# Proteins of vehicle-control human MO3.13 oligodendroglial cells [1-141 of 1983]

MO3.13 cells are a human hybrid of oligodendrocytes and rhabdomyosarcoma cells that behave like oligodendrocyte precursors in culture. Here they were exposed to vehicle for 8 hours, as the comparison group for the CB2 antagonist AM630 and the CB1 antagonist AM251. Whole-cell protein was profiled by label-free mass spectrometry.

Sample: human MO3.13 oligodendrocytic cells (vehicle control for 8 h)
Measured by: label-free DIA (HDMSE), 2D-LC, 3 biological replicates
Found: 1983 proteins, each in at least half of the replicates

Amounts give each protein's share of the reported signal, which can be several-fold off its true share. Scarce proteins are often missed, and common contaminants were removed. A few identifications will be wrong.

{"Rank": 1, "Symbol": "ACTB", "Description": "Actin, cytoplasmic 1", "Share (ppm)": 53000}
{"Rank": 2, "Symbol": "ACTC1/ACTA2/ACTA1/…", "Description": "Actin, alpha cardiac muscle 1", "Share (ppm)": 27000}
{"Rank": 3, "Symbol": "EEF1A1P5", "Description": "Putative elongation factor 1-alpha-like 3", "Share (ppm)": 16000}
{"Rank": 4, "Symbol": "PFN1", "Description": "Profilin-1", "Share (ppm)": 16000}
{"Rank": 5, "Symbol": "VIM", "Description": "Vimentin", "Share (ppm)": 14000}
{"Rank": 6, "Symbol": "NPM1", "Description": "Nucleophosmin", "Share (ppm)": 13000}
{"Rank": 7, "Symbol": "TUBA1B", "Description": "Tubulin alpha-1B chain", "Share (ppm)": 12000}
{"Rank": 8, "Symbol": "HSPD1", "Description": "60 kDa heat shock protein, mitochondrial", "Share (ppm)": 8800}
{"Rank": 9, "Symbol": "HSPA8", "Description": "Heat shock cognate 71 kDa protein", "Share (ppm)": 8200}
{"Rank": 10, "Symbol": "H4C1", "Description": "Histone H4", "Share (ppm)": 7400}
{"Rank": 11, "Symbol": "PRDX1", "Description": "Peroxiredoxin-1", "Share (ppm)": 7200}
{"Rank": 12, "Symbol": "GAPDH", "Description": "Glyceraldehyde-3-phosphate dehydrogenase", "Share (ppm)": 7200}
{"Rank": 13, "Symbol": "HSP90AB1", "Description": "Heat shock protein HSP 90-beta", "Share (ppm)": 7200}
{"Rank": 14, "Symbol": "NCL", "Description": "Nucleolin", "Share (ppm)": 6100}
{"Rank": 15, "Symbol": "EIF4A1", "Description": "Eukaryotic initiation factor 4A-I", "Share (ppm)": 6000}
{"Rank": 16, "Symbol": "ALDOA", "Description": "Fructose-bisphosphate aldolase A", "Share (ppm)": 5800}
{"Rank": 17, "Symbol": "HSPA5/UTS2/AOX1/…", "Description": "Endoplasmic reticulum chaperone BiP", "Share (ppm)": 5800}
{"Rank": 18, "Symbol": "EEF2", "Description": "Elongation factor 2", "Share (ppm)": 5700}
{"Rank": 19, "Symbol": "PPIA", "Description": "Peptidyl-prolyl cis-trans isomerase A", "Share (ppm)": 5500}
{"Rank": 20, "Symbol": "HSP90AA1", "Description": "Heat shock protein HSP 90-alpha", "Share (ppm)": 5400}
{"Rank": 21, "Symbol": "H3C1", "Description": "Histone H3.1", "Share (ppm)": 5300}
{"Rank": 22, "Symbol": "HSP90B1/PHACTR4", "Description": "Endoplasmin", "Share (ppm)": 5300}
{"Rank": 23, "Symbol": "USP5", "Description": "Ubiquitin carboxyl-terminal hydrolase 5", "Share (ppm)": 5200}
{"Rank": 24, "Symbol": "DNM1", "Description": "Dynamin-1", "Share (ppm)": 5100}
{"Rank": 25, "Symbol": "CLTC", "Description": "Clathrin heavy chain 1", "Share (ppm)": 4900}
{"Rank": 26, "Symbol": "CALR", "Description": "Calreticulin", "Share (ppm)": 4600}
{"Rank": 27, "Symbol": "H3C15", "Description": "Histone H3.2", "Share (ppm)": 4400}
{"Rank": 28, "Symbol": "ACTBL2", "Description": "Beta-actin-like protein 2", "Share (ppm)": 4400}
{"Rank": 29, "Symbol": "ATP5F1B", "Description": "ATP synthase F(1) complex subunit beta, mitochondrial", "Share (ppm)": 4400}
{"Rank": 30, "Symbol": "ENO1/CELSR3/ZNF319", "Description": "Alpha-enolase", "Share (ppm)": 4300}
{"Rank": 31, "Symbol": "SERPINH1", "Description": "Serpin H1", "Share (ppm)": 4000}
{"Rank": 32, "Symbol": "HNRNPK/NOC3L", "Description": "Heterogeneous nuclear ribonucleoprotein K", "Share (ppm)": 4000}
{"Rank": 33, "Symbol": "MDH2", "Description": "Malate dehydrogenase, mitochondrial", "Share (ppm)": 3800}
{"Rank": 34, "Symbol": "TPT1/TPT1P8", "Description": "Translationally-controlled tumor protein", "Share (ppm)": 3800}
{"Rank": 35, "Symbol": "NME2/NME2P1", "Description": "Nucleoside diphosphate kinase B", "Share (ppm)": 3700}
{"Rank": 36, "Symbol": "POTEE", "Description": "POTE ankyrin domain family member E", "Share (ppm)": 3600}
{"Rank": 37, "Symbol": "PKM", "Description": "Pyruvate kinase PKM", "Share (ppm)": 3500}
{"Rank": 38, "Symbol": "HSPB1", "Description": "Heat shock protein beta-1", "Share (ppm)": 3400}
{"Rank": 39, "Symbol": "TUBB", "Description": "Tubulin beta chain", "Share (ppm)": 3400}
{"Rank": 40, "Symbol": "CLIC1", "Description": "Chloride intracellular channel protein 1", "Share (ppm)": 3300}
{"Rank": 41, "Symbol": "TRIM28", "Description": "Transcription intermediary factor 1-beta", "Share (ppm)": 3100}
{"Rank": 42, "Symbol": "PSMC3", "Description": "26S proteasome regulatory subunit 6A", "Share (ppm)": 3000}
{"Rank": 43, "Symbol": "HNRNPU", "Description": "Heterogeneous nuclear ribonucleoprotein U", "Share (ppm)": 2900}
{"Rank": 44, "Symbol": "TUBA4A", "Description": "Tubulin alpha-4A chain", "Share (ppm)": 2900}
{"Rank": 45, "Symbol": "RPS3A", "Description": "Small ribosomal subunit protein eS1", "Share (ppm)": 2800}
{"Rank": 46, "Symbol": "NAP1L1", "Description": "Nucleosome assembly protein 1-like 1", "Share (ppm)": 2800}
{"Rank": 47, "Symbol": "TPI1", "Description": "Triosephosphate isomerase", "Share (ppm)": 2800}
{"Rank": 48, "Symbol": "PHB2", "Description": "Prohibitin-2", "Share (ppm)": 2700}
{"Rank": 49, "Symbol": "SRSF1", "Description": "Serine/arginine-rich splicing factor 1", "Share (ppm)": 2700}
{"Rank": 50, "Symbol": "HNRNPA1", "Description": "Heterogeneous nuclear ribonucleoprotein A1", "Share (ppm)": 2700}
{"Rank": 51, "Symbol": "NES", "Description": "Nestin", "Share (ppm)": 2700}
{"Rank": 52, "Symbol": "RPL10", "Description": "Large ribosomal subunit protein uL16", "Share (ppm)": 2700}
{"Rank": 53, "Symbol": "CHLSN", "Description": "Protein cholesin", "Share (ppm)": 2600}
{"Rank": 54, "Symbol": "BLTP3A", "Description": "Bridge-like lipid transfer protein family member 3A", "Share (ppm)": 2600}
{"Rank": 55, "Symbol": "NEFM", "Description": "Neurofilament medium polypeptide", "Share (ppm)": 2500}
{"Rank": 56, "Symbol": "EEF1G", "Description": "Elongation factor 1-gamma", "Share (ppm)": 2500}
{"Rank": 57, "Symbol": "XRCC5", "Description": "X-ray repair cross-complementing protein 5", "Share (ppm)": 2500}
{"Rank": 58, "Symbol": "STMN1", "Description": "Stathmin", "Share (ppm)": 2500}
{"Rank": 59, "Symbol": "RPS7", "Description": "Small ribosomal subunit protein eS7", "Share (ppm)": 2500}
{"Rank": 60, "Symbol": "HNRNPM/MYEF2", "Description": "Heterogeneous nuclear ribonucleoprotein M", "Share (ppm)": 2500}
{"Rank": 61, "Symbol": "CCT6A", "Description": "T-complex protein 1 subunit zeta", "Share (ppm)": 2500}
{"Rank": 62, "Symbol": "ANXA1", "Description": "Annexin A1", "Share (ppm)": 2400}
{"Rank": 63, "Symbol": "RAN", "Description": "GTP-binding nuclear protein Ran", "Share (ppm)": 2400}
{"Rank": 64, "Symbol": "PDIA3", "Description": "Protein disulfide-isomerase A3", "Share (ppm)": 2400}
{"Rank": 65, "Symbol": "FUS", "Description": "RNA-binding protein FUS", "Share (ppm)": 2400}
{"Rank": 66, "Symbol": "RPL4/ZCCHC2", "Description": "Large ribosomal subunit protein uL4", "Share (ppm)": 2400}
{"Rank": 67, "Symbol": "TUBB6", "Description": "Tubulin beta-6 chain", "Share (ppm)": 2400}
{"Rank": 68, "Symbol": "ARHGDIA", "Description": "Rho GDP-dissociation inhibitor 1", "Share (ppm)": 2400}
{"Rank": 69, "Symbol": "PRDX2", "Description": "Peroxiredoxin-2", "Share (ppm)": 2300}
{"Rank": 70, "Symbol": "MATR3", "Description": "Matrin-3", "Share (ppm)": 2300}
{"Rank": 71, "Symbol": "FASN", "Description": "Fatty acid synthase", "Share (ppm)": 2200}
{"Rank": 72, "Symbol": "GSTP1", "Description": "Glutathione S-transferase P", "Share (ppm)": 2200}
{"Rank": 73, "Symbol": "RPL3", "Description": "Large ribosomal subunit protein uL3", "Share (ppm)": 2200}
{"Rank": 74, "Symbol": "GNL3", "Description": "Guanine nucleotide-binding protein-like 3", "Share (ppm)": 2200}
{"Rank": 75, "Symbol": "TNPO1", "Description": "Transportin-1", "Share (ppm)": 2200}
{"Rank": 76, "Symbol": "LDHB", "Description": "L-lactate dehydrogenase B chain", "Share (ppm)": 2200}
{"Rank": 77, "Symbol": "NME1", "Description": "Nucleoside diphosphate kinase A", "Share (ppm)": 2200}
{"Rank": 78, "Symbol": "LDHA/LDHAL6A", "Description": "L-lactate dehydrogenase A chain", "Share (ppm)": 2100}
{"Rank": 79, "Symbol": "P4HB", "Description": "Protein disulfide-isomerase", "Share (ppm)": 2100}
{"Rank": 80, "Symbol": "CREBBP", "Description": "CREB-binding protein", "Share (ppm)": 2100}
{"Rank": 81, "Symbol": "EIF5A/EIF5A2", "Description": "Eukaryotic translation initiation factor 5A-1", "Share (ppm)": 2100}
{"Rank": 82, "Symbol": "HNRNPA3", "Description": "Heterogeneous nuclear ribonucleoprotein A3", "Share (ppm)": 2100}
{"Rank": 83, "Symbol": "TKT", "Description": "Transketolase", "Share (ppm)": 2100}
{"Rank": 84, "Symbol": "S100A11", "Description": "Protein S100-A11", "Share (ppm)": 2000}
{"Rank": 85, "Symbol": "CCT7", "Description": "T-complex protein 1 subunit eta", "Share (ppm)": 2000}
{"Rank": 86, "Symbol": "SYNCRIP/CACNB4/ZBTB45", "Description": "Heterogeneous nuclear ribonucleoprotein Q", "Share (ppm)": 2000}
{"Rank": 87, "Symbol": "VCL", "Description": "Vinculin", "Share (ppm)": 2000}
{"Rank": 88, "Symbol": "ANXA6", "Description": "Annexin A6", "Share (ppm)": 2000}
{"Rank": 89, "Symbol": "CCT5", "Description": "T-complex protein 1 subunit epsilon", "Share (ppm)": 1900}
{"Rank": 90, "Symbol": "CALU", "Description": "Calumenin", "Share (ppm)": 1900}
{"Rank": 91, "Symbol": "PCBP2", "Description": "Poly(rC)-binding protein 2", "Share (ppm)": 1900}
{"Rank": 92, "Symbol": "CCT2", "Description": "T-complex protein 1 subunit beta", "Share (ppm)": 1900}
{"Rank": 93, "Symbol": "PGK1", "Description": "Phosphoglycerate kinase 1", "Share (ppm)": 1800}
{"Rank": 94, "Symbol": "FLNA", "Description": "Filamin-A", "Share (ppm)": 1800}
{"Rank": 95, "Symbol": "PARK7", "Description": "Parkinson disease protein 7", "Share (ppm)": 1800}
{"Rank": 96, "Symbol": "KHSRP", "Description": "Far upstream element-binding protein 2", "Share (ppm)": 1800}
{"Rank": 97, "Symbol": "S100A4", "Description": "Protein S100-A4", "Share (ppm)": 1800}
{"Rank": 98, "Symbol": "PRDX6", "Description": "Peroxiredoxin-6", "Share (ppm)": 1800}
{"Rank": 99, "Symbol": "FSCN1/PAPOLA/CLSTN2", "Description": "Fascin", "Share (ppm)": 1800}
{"Rank": 100, "Symbol": "ATIC", "Description": "Bifunctional purine biosynthesis protein ATIC", "Share (ppm)": 1800}
{"Rank": 101, "Symbol": "ALYREF", "Description": "THO complex subunit 4", "Share (ppm)": 1700}
{"Rank": 102, "Symbol": "CALM1/CALM2/CALM3/…", "Description": "Calmodulin-1", "Share (ppm)": 1700}
{"Rank": 103, "Symbol": "HNRNPD", "Description": "Heterogeneous nuclear ribonucleoprotein D0", "Share (ppm)": 1700}
{"Rank": 104, "Symbol": "EIF3C/EIF3CL", "Description": "Eukaryotic translation initiation factor 3 subunit C", "Share (ppm)": 1700}
{"Rank": 105, "Symbol": "EIF3A", "Description": "Eukaryotic translation initiation factor 3 subunit A", "Share (ppm)": 1700}
{"Rank": 106, "Symbol": "PCBP1", "Description": "Poly(rC)-binding protein 1", "Share (ppm)": 1700}
{"Rank": 107, "Symbol": "IGF2BP1", "Description": "Insulin-like growth factor 2 mRNA-binding protein 1", "Share (ppm)": 1700}
{"Rank": 108, "Symbol": "ANP32B", "Description": "Acidic leucine-rich nuclear phosphoprotein 32 family member B", "Share (ppm)": 1700}
{"Rank": 109, "Symbol": "EEF1A2", "Description": "Elongation factor 1-alpha 2", "Share (ppm)": 1700}
{"Rank": 110, "Symbol": "HNRNPH1", "Description": "Heterogeneous nuclear ribonucleoprotein H", "Share (ppm)": 1700}
{"Rank": 111, "Symbol": "DYNC1H1", "Description": "Cytoplasmic dynein 1 heavy chain 1", "Share (ppm)": 1700}
{"Rank": 112, "Symbol": "HNRNPA2B1", "Description": "Heterogeneous nuclear ribonucleoproteins A2/B1", "Share (ppm)": 1700}
{"Rank": 113, "Symbol": "CDC5L", "Description": "Cell division cycle 5-like protein", "Share (ppm)": 1600}
{"Rank": 114, "Symbol": "SET/SETSIP", "Description": "Protein SET", "Share (ppm)": 1600}
{"Rank": 115, "Symbol": "HNRNPL/MTSS1/MAP4K5", "Description": "Heterogeneous nuclear ribonucleoprotein L", "Share (ppm)": 1600}
{"Rank": 116, "Symbol": "RPS15", "Description": "Small ribosomal subunit protein uS19", "Share (ppm)": 1600}
{"Rank": 117, "Symbol": "OSTF1", "Description": "Osteoclast-stimulating factor 1", "Share (ppm)": 1600}
{"Rank": 118, "Symbol": "HNRNPH2", "Description": "Heterogeneous nuclear ribonucleoprotein H2", "Share (ppm)": 1600}
{"Rank": 119, "Symbol": "RANBP1", "Description": "Ran-specific GTPase-activating protein", "Share (ppm)": 1500}
{"Rank": 120, "Symbol": "RPL23", "Description": "Large ribosomal subunit protein uL14", "Share (ppm)": 1500}
{"Rank": 121, "Symbol": "RPSA", "Description": "Small ribosomal subunit protein uS2", "Share (ppm)": 1500}
{"Rank": 122, "Symbol": "SRSF3", "Description": "Serine/arginine-rich splicing factor 3", "Share (ppm)": 1500}
{"Rank": 123, "Symbol": "MYL6", "Description": "Myosin light polypeptide 6", "Share (ppm)": 1500}
{"Rank": 124, "Symbol": "PSMB4", "Description": "Proteasome subunit beta type-4", "Share (ppm)": 1500}
{"Rank": 125, "Symbol": "RPS18", "Description": "Small ribosomal subunit protein uS13", "Share (ppm)": 1500}
{"Rank": 126, "Symbol": "SCP2", "Description": "Sterol carrier protein 2", "Share (ppm)": 1500}
{"Rank": 127, "Symbol": "PDIA6", "Description": "Protein disulfide-isomerase A6", "Share (ppm)": 1500}
{"Rank": 128, "Symbol": "TUBB4B", "Description": "Tubulin beta-4B chain", "Share (ppm)": 1500}
{"Rank": 129, "Symbol": "RPL8", "Description": "Large ribosomal subunit protein uL2", "Share (ppm)": 1500}
{"Rank": 130, "Symbol": "ANXA2", "Description": "Annexin A2", "Share (ppm)": 1400}
{"Rank": 131, "Symbol": "DES", "Description": "Desmin", "Share (ppm)": 1400}
{"Rank": 132, "Symbol": "ATP5F1A", "Description": "ATP synthase F(1) complex subunit alpha, mitochondrial", "Share (ppm)": 1400}
{"Rank": 133, "Symbol": "RPS12", "Description": "Small ribosomal subunit protein eS12", "Share (ppm)": 1400}
{"Rank": 134, "Symbol": "PPP2R2A/PPP2R2D/PPP2R2B/…", "Description": "Serine/threonine-protein phosphatase 2A 55 kDa regulatory subunit B alpha isoform", "Share (ppm)": 1400}
{"Rank": 135, "Symbol": "HSP90AB2P", "Description": "Putative heat shock protein HSP 90-beta 2", "Share (ppm)": 1400}
{"Rank": 136, "Symbol": "LAP3", "Description": "Cytosol aminopeptidase", "Share (ppm)": 1400}
{"Rank": 137, "Symbol": "RPS17", "Description": "Small ribosomal subunit protein eS17", "Share (ppm)": 1400}
{"Rank": 138, "Symbol": "SOD1", "Description": "Superoxide dismutase [Cu-Zn]", "Share (ppm)": 1400}
{"Rank": 139, "Symbol": "COX5A", "Description": "Cytochrome c oxidase subunit 5A, mitochondrial", "Share (ppm)": 1400}
{"Rank": 140, "Symbol": "IMPDH2", "Description": "Inosine-5'-monophosphate dehydrogenase 2", "Share (ppm)": 1400}
{"Rank": 141, "Symbol": "COPB1", "Description": "Coatomer subunit beta", "Share (ppm)": 1400}

The most abundant proteins are structural and metabolic workhorses: actin, profilin, vimentin, tubulin, HSP60, HSC70 and GAPDH. Several nuclear proteins, including nucleophosmin, nucleolin and histones, also rank high, in keeping with actively dividing cells.